# STAT1 (Signal transducer and activator of transcription), Felis catus

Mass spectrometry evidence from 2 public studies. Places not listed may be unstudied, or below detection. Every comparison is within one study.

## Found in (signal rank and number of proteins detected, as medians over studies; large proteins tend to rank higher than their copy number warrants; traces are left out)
- renal medulla; #460 of 2400 (1 study)
- renal cortex; #590 of 2600 (1 study)
- oocytes; #1700 of 3200 (1 study)